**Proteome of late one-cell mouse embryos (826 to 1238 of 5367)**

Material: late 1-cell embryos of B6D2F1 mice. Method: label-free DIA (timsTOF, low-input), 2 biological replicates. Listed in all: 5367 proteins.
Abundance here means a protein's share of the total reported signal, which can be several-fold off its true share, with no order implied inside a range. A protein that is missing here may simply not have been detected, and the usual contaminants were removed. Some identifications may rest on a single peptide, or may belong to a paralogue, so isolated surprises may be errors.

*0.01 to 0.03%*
Gene	Description
Aak1	AP2-associated protein kinase 1
Aars1	Alanine--tRNA ligase, cytoplasmic
Abcb7	Iron-sulfur clusters transporter ABCB7, mitochondrial
Abce1	ATP-binding cassette sub-family E member 1
Abcf3	ATP-binding cassette sub-family F member 3
Abi1	Abl interactor 1
Abr	Active breakpoint cluster region-related protein
Acaa1a	3-ketoacyl-CoA thiolase A, peroxisomal
Acad10	Acyl-CoA dehydrogenase family member 10
Acadsb	Short/branched chain specific acyl-CoA dehydrogenase, mitochondrial
Acbd3	Golgi resident protein GCP60
Acly	ATP-citrate synthase
Acot9	Acyl-coenzyme A thioesterase 9, mitochondrial
Actn3	Alpha-actinin-3
Actr1a	Alpha-centractin
Adam10	Disintegrin and metalloproteinase domain-containing protein 10
Adgrg1	Adhesion G-protein coupled receptor G1
Adh5	Alcohol dehydrogenase class-3
Afdn	Afadin
Ahcyl2	Putative adenosylhomocysteinase 3
Akr1b7	Aldo-keto reductase family 1 member B7
Ankrd17	Ankyrin repeat domain-containing protein 17
Anxa1	Annexin A1
Anxa8	Annexin A8
Ap1g1	AP-1 complex subunit gamma-1
Ap2m1	AP-2 complex subunit mu
Apool	MICOS complex subunit Mic27
Arhgap1	Rho GTPase-activating protein 1
Arhgap12	Rho GTPase-activating protein 12
Arhgef7	Rho guanine nucleotide exchange factor 7
Arl2	ADP-ribosylation factor-like protein 2
Arl8a	ADP-ribosylation factor-like protein 8A
Armc10	Armadillo repeat-containing protein 10
Arpc1b	Actin-related protein 2/3 complex subunit 1B
Arpc2	Actin-related protein 2/3 complex subunit 2
Arpp19	cAMP-regulated phosphoprotein 19
Aspm	Abnormal spindle-like microcephaly-associated protein homolog
Astl	Astacin-like metalloendopeptidase
Atad3a	ATPase family AAA domain-containing protein 3A
Atp1b3	Sodium/potassium-transporting ATPase subunit beta-3
Atp2c1	Calcium-transporting ATPase type 2C member 1
Atp5f1e	ATP synthase F(1) complex subunit epsilon, mitochondrial
Atp5mg	ATP synthase F(0) complex subunit g, mitochondrial
Atp5mk	ATP synthase F(0) complex subunit k, mitochondrial
Atp6v1d	V-type proton ATPase subunit D
Atp6v1g1	V-type proton ATPase subunit G 1
Baiap2l1	BAR/IMD domain-containing adapter protein 2-like 1
Bin2	Bridging integrator 2
Blmh	Bleomycin hydrolase
Bod1	Biorientation of chromosomes in cell division protein 1
Bola2	BolA-like protein 2
C1qbp	Complement component 1 Q subcomponent-binding protein, mitochondrial
C3	Complement C3
Cab39l	Calcium-binding protein 39-like
Calm1/Calm2/Calm3	Calmodulin-1
Camk2g	Calcium/calmodulin-dependent protein kinase type II subunit gamma
Capn1	Calpain-1 catalytic subunit
Carhsp1	Calcium-regulated heat stable protein 1
Cc2d1b	Coiled-coil and C2 domain-containing protein 1B
Ccdc117	Coiled-coil domain-containing protein 117
Ccdc6	Coiled-coil domain-containing protein 6
Cd2ap	CD2-associated protein
Cdc37	Hsp90 co-chaperone Cdc37
Cers6	Ceramide synthase 6
Chchd2	Coiled-coil-helix-coiled-coil-helix domain-containing protein 2
Chchd6	MICOS complex subunit Mic25
Chmp1a	Charged multivesicular body protein 1a
Chmp1b1	Charged multivesicular body protein 1B1
Chmp2a	Charged multivesicular body protein 2a
Chmp2b	Charged multivesicular body protein 2b
Cip2a	Protein CIP2A
Cisd1	CDGSH iron-sulfur domain-containing protein 1
Ckap5	Cytoskeleton-associated protein 5
Clic4	Chloride intracellular channel protein 4
Clint1	Clathrin interactor 1
Clptm1	Putative lipid scramblase CLPTM1
Cltb	Clathrin light chain B
Clybl	Citramalyl-CoA lyase, mitochondrial
Cmpk2	UMP-CMP kinase 2, mitochondrial
Cnn3	Calponin-3
Cnot2	CCR4-NOT transcription complex subunit 2
Cnot3	CCR4-NOT transcription complex subunit 3
Cnpy4	Protein canopy homolog 4
Copg1	Coatomer subunit gamma-1
Copg2	Coatomer subunit gamma-2
Cops6	COP9 signalosome complex subunit 6
Cops8	COP9 signalosome complex subunit 8
Copz1	Coatomer subunit zeta-1
Cox6a1	Cytochrome c oxidase subunit 6A1, mitochondrial
Cox7a2l	Cytochrome c oxidase subunit 7A2-like, mitochondrial
Cpne3	Copine-3
Crkl	Crk-like protein
Ctnnb1	Catenin beta-1
Ctps2	CTP synthase 2
Ctsd	Cathepsin D
Cul2	Cullin-2
Cwc25	Pre-mRNA-splicing factor CWC25 homolog
Cyth2	Cytohesin-2
Czib	CXXC motif containing zinc binding protein
Dbt	Lipoamide acyltransferase component of branched-chain alpha-keto acid dehydrogenase complex, mitochondrial
Dclk1	Serine/threonine-protein kinase DCLK1
Ddx39b	Spliceosome RNA helicase Ddx39b
Depdc7	DEP domain-containing protein 7
Dhodh	Dihydroorotate dehydrogenase (quinone), mitochondrial
Dnajc8	DnaJ homolog subfamily C member 8
Dnm2	Dynamin-2
Dop1b	Protein DOP1B
Dynll1	Dynein light chain 1, cytoplasmic
Eci1	Enoyl-CoA delta isomerase 1, mitochondrial
Egln1	Egl nine homolog 1
Ehd4	EH domain-containing protein 4
Eif2a	Eukaryotic translation initiation factor 2A
Eif2b4	Translation initiation factor eIF2B subunit delta
Eif2b5	Translation initiation factor eIF2B subunit epsilon
Eif2s2	Eukaryotic translation initiation factor 2 subunit 2
Eif3b	Eukaryotic translation initiation factor 3 subunit B
Eif3i	Eukaryotic translation initiation factor 3 subunit I
Eif3l	Eukaryotic translation initiation factor 3 subunit L
Eif4b	Eukaryotic translation initiation factor 4B
Eif4g2	Eukaryotic translation initiation factor 4 gamma 2
Elac2	Zinc phosphodiesterase ELAC protein 2
Entpd1	Ectonucleoside triphosphate diphosphohydrolase 1
Epb41l2	Band 4.1-like protein 2
Eppk1	Epiplakin
Esyt1	Extended synaptotagmin-1
Etfb	Electron transfer flavoprotein subunit beta
Etfdh	Electron transfer flavoprotein-ubiquinone oxidoreductase, mitochondrial
Farsa	Phenylalanine--tRNA ligase alpha subunit
Fbxl22	F-box and leucine-rich protein 22
Fermt2	Fermitin family homolog 2
Fhip1a	FHF complex subunit HOOK-interacting protein 1A
Fip1l1	Pre-mRNA 3'-end-processing factor FIP1
Fpgs	Folylpolyglutamate synthase, mitochondrial
Fubp1	Far upstream element-binding protein 1
G3bp2	Ras GTPase-activating protein-binding protein 2
Gatd3	Glutamine amidotransferase-like class 1 domain-containing protein 3, mitochondrial
Gcat	2-amino-3-ketobutyrate coenzyme A ligase, mitochondrial
Gfm1	Elongation factor G, mitochondrial
Gfus	GDP-L-fucose synthase
Glo1	Lactoylglutathione lyase
Glod4	Glyoxalase domain-containing protein 4
Glud1	Glutamate dehydrogenase 1, mitochondrial
Gmps	GMP synthase [glutamine-hydrolyzing]
Gnai3	Guanine nucleotide-binding protein G(i) subunit alpha-3
Gnb2	Guanine nucleotide-binding protein G(I)/G(S)/G(T) subunit beta-2
Gpcpd1	Glycerophosphocholine phosphodiesterase GPCPD1
Gpx1	Glutathione peroxidase 1
Gspt2	Eukaryotic peptide chain release factor GTP-binding subunit ERF3B
Gsta2	Glutathione S-transferase A2
Gsto1	Glutathione S-transferase omega-1
H1-3	Histone H1.3
Hdac6	Protein deacetylase HDAC6
Hmces	Abasic site processing protein HMCES
Hmga2	High mobility group protein HMGI-C
Hnrnpa1	Heterogeneous nuclear ribonucleoprotein A1
Hnrnpf	Heterogeneous nuclear ribonucleoprotein F
Hnrnpu	Heterogeneous nuclear ribonucleoprotein U
Hnrnpul2	Heterogeneous nuclear ribonucleoprotein U-like protein 2
Hook1	Protein Hook homolog 1
Hpf1	Histone PARylation factor 1
Hspb1	Heat shock protein beta-1
Hspbp1	Hsp70-binding protein 1
Htra2	Serine protease HTRA2, mitochondrial
Icmt	Protein-S-isoprenylcysteine O-methyltransferase
Ide	Insulin-degrading enzyme
Idh3g	Isocitrate dehydrogenase [NAD] subunit gamma 1, mitochondrial
Ifitm3	Interferon-induced transmembrane protein 3
Igf2bp3	Insulin-like growth factor 2 mRNA-binding protein 3
Il17ra	Interleukin-17 receptor A
Insrr	Insulin receptor-related protein
Iqgap1	Ras GTPase-activating-like protein IQGAP1
Ireb2	Iron-responsive element-binding protein 2
Ist1	IST1 homolog
Isyna1	Inositol-3-phosphate synthase 1
Kdm1b	Lysine-specific histone demethylase 1B
Khsrp	Far upstream element-binding protein 2
Kntc1	Kinetochore-associated protein 1
Lactb	Serine beta-lactamase-like protein LACTB, mitochondrial
Lbr	Delta(14)-sterol reductase LBR
Lmnb1	Lamin-B1
Lnpk	Endoplasmic reticulum junction formation protein lunapark
Lrrc57	Leucine-rich repeat-containing protein 57
Lrrc8e	Volume-regulated anion channel subunit LRRC8E
Lsm1	U6 snRNA-associated Sm-like protein LSm1
Lsm4	U6 snRNA-associated Sm-like protein LSm4
Lsm7	U6 snRNA-associated Sm-like protein LSm7
Lypla1	Acyl-protein thioesterase 1
Map2k2	Dual specificity mitogen-activated protein kinase kinase 2
Map2k4	Dual specificity mitogen-activated protein kinase kinase 4
Mapk8	Mitogen-activated protein kinase 8
Mapre2	Microtubule-associated protein RP/EB family member 2
Mastl	Serine/threonine-protein kinase greatwall
Mcm2	DNA replication licensing factor MCM2
Mcm3	DNA replication licensing factor MCM3
Micu1	Calcium uptake protein 1, mitochondrial
Mindy3	Ubiquitin carboxyl-terminal hydrolase MINDY-3
Mink1	Misshapen-like kinase 1
Mob1b/Mob1a	MOB kinase activator 1B
Mphosph10	U3 small nucleolar ribonucleoprotein protein MPP10
Mtap	S-methyl-5'-thioadenosine phosphorylase
Mtch1	Mitochondrial carrier homolog 1
Mthfd2	Bifunctional methylenetetrahydrofolate dehydrogenase/cyclohydrolase, mitochondrial
Mtus1	Microtubule-associated tumor suppressor 1 homolog
Mtx1	Metaxin-1
Myl6	Myosin light polypeptide 6
Myo18a	Unconventional myosin-XVIIIa
Myo1c	Unconventional myosin-Ic
Myo6	Unconventional myosin-VI
Myrf	Myelin regulatory factor
Naa16	N-alpha-acetyltransferase 16, NatA auxiliary subunit
Naalad2	N-acetylated-alpha-linked acidic dipeptidase 2
Nadk2	NAD kinase 2, mitochondrial
Nckap1	Nck-associated protein 1
Ncl	Nucleolin
Ndfip2	NEDD4 family-interacting protein 2
Ndufa12	NADH dehydrogenase [ubiquinone] 1 alpha subcomplex subunit 12
Ndufa2	NADH dehydrogenase [ubiquinone] 1 alpha subcomplex subunit 2
Ndufa9	NADH dehydrogenase [ubiquinone] 1 alpha subcomplex subunit 9, mitochondrial
Ndufb5	NADH dehydrogenase [ubiquinone] 1 beta subcomplex subunit 5, mitochondrial
Ndufs2	NADH dehydrogenase [ubiquinone] iron-sulfur protein 2, mitochondrial
Ndufs3	NADH dehydrogenase [ubiquinone] iron-sulfur protein 3, mitochondrial
Ndufs7	NADH dehydrogenase [ubiquinone] iron-sulfur protein 7, mitochondrial
Nf2	Merlin
Ngly1	Peptide-N(4)-(N-acetyl-beta-glucosaminyl)asparagine amidase
Nherf1	Na(+)/H(+) exchange regulatory cofactor NHE-RF1
Nhsl1	NHS-like protein 1
Nopchap1	NOP protein chaperone 1
Npc1	NPC intracellular cholesterol transporter 1
Nrdc	Nardilysin
Nudt14	Uridine diphosphate glucose pyrophosphatase NUDT14
Nudt7	Peroxisomal coenzyme A diphosphatase NUDT7
Nup35	Nucleoporin NUP35
Nutf2	Nuclear transport factor 2
Oat	Ornithine aminotransferase, mitochondrial
Obi1	ORC ubiquitin ligase 1
Os9	Protein OS-9
Osbpl8	Oxysterol-binding protein-related protein 8
Otud6b	Deubiquitinase OTUD6B
Pacs1	Phosphofurin acidic cluster sorting protein 1
Paics	Bifunctional phosphoribosylaminoimidazole carboxylase/phosphoribosylaminoimidazole succinocarboxamide synthetase
Paip1	Polyadenylate-binding protein-interacting protein 1
Pan2	PAN2-PAN3 deadenylation complex catalytic subunit Pan2
Pcbd1	Pterin-4-alpha-carbinolamine dehydratase
Pcca	Propionyl-CoA carboxylase alpha chain, mitochondrial
Pdcd2l	Programmed cell death protein 2-like
Pdhx	Pyruvate dehydrogenase protein X component, mitochondrial
Pdk3	[Pyruvate dehydrogenase (acetyl-transferring)] kinase isozyme 3, mitochondrial
Pdlim1	PDZ and LIM domain protein 1
Pex13	Peroxisomal membrane protein PEX13
Pfdn2	Prefoldin subunit 2
Pfdn6	Prefoldin subunit 6
Pfkl	ATP-dependent 6-phosphofructokinase, liver type
Pgd	6-phosphogluconate dehydrogenase, decarboxylating
Pgm1	Phosphoglucomutase-1
Pgp	Glycerol-3-phosphate phosphatase
Phgdh	D-3-phosphoglycerate dehydrogenase
Pi4k2a	Phosphatidylinositol 4-kinase type 2-alpha
Pik3c3	Phosphatidylinositol 3-kinase catalytic subunit type 3
Pik3ca	Phosphatidylinositol 4,5-bisphosphate 3-kinase catalytic subunit alpha isoform
Pik3cd	Phosphatidylinositol 4,5-bisphosphate 3-kinase catalytic subunit delta isoform
Pik3r1	Phosphatidylinositol 3-kinase regulatory subunit alpha
Pik3r4	Phosphoinositide 3-kinase regulatory subunit 4
Pip4k2c	Phosphatidylinositol 5-phosphate 4-kinase type-2 gamma
Plin3	Perilipin-3
Plxnb2	Plexin-B2
Pmm1	Phosphomannomutase 1
Pmvk	Phosphomevalonate kinase
Pnpo	Pyridoxine-5'-phosphate oxidase
Poc1a	POC1 centriolar protein homolog A
Ppid	Peptidyl-prolyl cis-trans isomerase D
Ppp1cb	Serine/threonine-protein phosphatase PP1-beta catalytic subunit
Ppp6c	Serine/threonine-protein phosphatase 6 catalytic subunit
Prkaa1	5'-AMP-activated protein kinase catalytic subunit alpha-1
Prkcd	Protein kinase C delta type
Prxl2a	Peroxiredoxin-like 2A
Psma5	Proteasome subunit alpha type-5
Psmb5	Proteasome subunit beta type-5
Psmb7	Proteasome subunit beta type-7
Psmb8	Proteasome subunit beta type-8
Psmc3	26S proteasome regulatory subunit 6A
Psmc6	26S proteasome regulatory subunit 10B
Psmd13	26S proteasome non-ATPase regulatory subunit 13
Psmd14	26S proteasome non-ATPase regulatory subunit 14
Psmd7	26S proteasome non-ATPase regulatory subunit 7
Psmd8	26S proteasome non-ATPase regulatory subunit 8
Psme3	Proteasome activator complex subunit 3
Psme4	Proteasome activator complex subunit 4
Pter	N-acetyltaurine hydrolase
Ptpa	Serine/threonine-protein phosphatase 2A activator
Rab10	Ras-related protein Rab-10
Rab1b	Ras-related protein Rab-1B
Rab22a	Ras-related protein Rab-22A
Rab27a	Ras-related protein Rab-27A
Rab32	Ras-related protein Rab-32
Rab38	Ras-related protein Rab-38
Rab5a	Ras-related protein Rab-5A
Rab8a	Ras-related protein Rab-8A
Rab9a	Ras-related protein Rab-9A
Rabggta	Geranylgeranyl transferase type-2 subunit alpha
Rac3	Ras-related C3 botulinum toxin substrate 3
Racgap1	Rac GTPase-activating protein 1
Rars2	Probable arginine--tRNA ligase, mitochondrial
Rcc2	Protein RCC2
Rdh10	Retinol dehydrogenase 10
Rdh11	Retinol dehydrogenase 11
Relch	RAB11-binding protein RELCH
Rexo2	Oligoribonuclease, mitochondrial
Rhoa	Transforming protein RhoA
Rmdn1	Regulator of microtubule dynamics protein 1
Rnf34	E3 ubiquitin-protein ligase RNF34
Rpa1	Replication protein A 70 kDa DNA-binding subunit
Rpa3	Replication protein A 14 kDa subunit
Rpl14	Large ribosomal subunit protein eL14
Rpl18a	Large ribosomal subunit protein eL20
Rpl21	Large ribosomal subunit protein eL21
Rpl23	Large ribosomal subunit protein uL14
Rpl24	Large ribosomal subunit protein eL24
Rpl26	Large ribosomal subunit protein uL24
Rpl28	Large ribosomal subunit protein eL28
Rplp0	Large ribosomal subunit protein uL10
Rps21	Small ribosomal subunit protein eS21
Rps26	Small ribosomal subunit protein eS26
Rps5	Small ribosomal subunit protein uS7
Rps8	Small ribosomal subunit protein eS8
Ruvbl1	RuvB-like 1
S100a9	Protein S100-A9
Scamp5	Secretory carrier-associated membrane protein 5
Scfd2	Sec1 family domain-containing protein 2
Sdhb	Succinate dehydrogenase [ubiquinone] iron-sulfur subunit, mitochondrial
Sec22a	Vesicle-trafficking protein SEC22a
Sec23a	Protein transport protein Sec23A
Sec61a1	Protein transport protein Sec61 subunit alpha isoform 1
Sel1l	Protein sel-1 homolog 1
Sf3b3	Splicing factor 3B subunit 3
Sh3glb2	Endophilin-B2
Sh3kbp1	SH3 domain-containing kinase-binding protein 1
Shmt2	Serine hydroxymethyltransferase, mitochondrial
Slc25a10	Mitochondrial dicarboxylate carrier
Slc25a15	Mitochondrial ornithine transporter 1
Slc25a35	Solute carrier family 25 member 35
Slc30a3	Probable proton-coupled zinc antiporter SLC30A3
Snx9	Sorting nexin-9
Spag1	Sperm-associated antigen 1
Spart	Spartin
Srsf1	Serine/arginine-rich splicing factor 1
Srsf7	Serine/arginine-rich splicing factor 7
Ssrp1	FACT complex subunit SSRP1
Stbd1	Starch-binding domain-containing protein 1
Strap	Serine-threonine kinase receptor-associated protein
Stx5	Syntaxin-5
Suclg1	Succinate--CoA ligase [ADP/GDP-forming] subunit alpha, mitochondrial
Supt16h	FACT complex subunit SPT16
Syncrip	Heterogeneous nuclear ribonucleoprotein Q
Taldo1	Transaldolase
Tamm41	Phosphatidate cytidylyltransferase, mitochondrial
Tardbp	TAR DNA-binding protein 43
Tars1	Threonine--tRNA ligase 1, cytoplasmic
Tax1bp3	Tax1-binding protein 3
Tbc1d1	TBC1 domain family member 1
Tbcb	Tubulin-folding cofactor B
Tcea1	Transcription elongation factor A protein 1
Tcl1b4	Protein TCL1B4
Tecr	Very-long-chain enoyl-CoA reductase
Tet3	Methylcytosine dioxygenase TET3
Tfb1m	Dimethyladenosine transferase 1, mitochondrial
Thnsl1	Threonine synthase-like 1
Tigar	Fructose-2,6-bisphosphatase TIGAR
Timm50	Mitochondrial import inner membrane translocase subunit TIM50
Tm9sf4	Transmembrane 9 superfamily member 4
Tmem109	Voltage-gated monoatomic cation channel TMEM109
Tmem11	Transmembrane protein 11, mitochondrial
Tmem135	Transmembrane protein 135
Tmsb10	Thymosin beta-10
Tnpo1	Transportin-1
Tomm70	Mitochondrial import receptor subunit TOM70
Topbp1	DNA topoisomerase 2-binding protein 1
Tpm1	Tropomyosin alpha-1 chain
Tpt1	Translationally-controlled tumor protein
Trip12	E3 ubiquitin-protein ligase TRIP12
Tsnax	Translin-associated protein X
Tspan3	Tetraspanin-3
Ttc38	Tetratricopeptide repeat protein 38
Ttll12	Tubulin--tyrosine ligase-like protein 12
Twf1	Twinfilin-1
Txndc12	Thioredoxin domain-containing protein 12
Tyms	Thymidylate synthase
Uba3	NEDD8-activating enzyme E1 catalytic subunit
Ube2d2	Ubiquitin-conjugating enzyme E2 D2
Ube2h	Ubiquitin-conjugating enzyme E2 H
Ube2t	Ubiquitin-conjugating enzyme E2 T
Ube2v2	Ubiquitin-conjugating enzyme E2 variant 2
Ube2z	Ubiquitin-conjugating enzyme E2 Z
Ubl4a	Ubiquitin-like protein 4A
Ubxn4	UBX domain-containing protein 4
Uchl5	Ubiquitin carboxyl-terminal hydrolase isozyme L5
Uggt1	UDP-glucose:glycoprotein glucosyltransferase 1
Upp1	Uridine phosphorylase 1
Uqcrq	Cytochrome b-c1 complex subunit 8
Usp28	Ubiquitin carboxyl-terminal hydrolase 28
Usp47	Ubiquitin carboxyl-terminal hydrolase 47
Vamp3	Vesicle-associated membrane protein 3
Vcl	Vinculin
Vps33b	Vacuolar protein sorting-associated protein 33B
Vti1b	Vesicle transport through interaction with t-SNAREs homolog 1B
Wasl	Actin nucleation-promoting factor WASL
Wdr13	WD repeat-containing protein 13
Wnk1	Serine/threonine-protein kinase WNK1
Wtap	Pre-mRNA-splicing regulator WTAP
Xrcc5	X-ray repair cross-complementing protein 5
Zar1	Zygote arrest protein 1
Zc3h12c	Probable ribonuclease ZC3H12C
Zc3h6	Zinc finger CCCH domain-containing protein 6
Zw10	Centromere/kinetochore protein zw10 homolog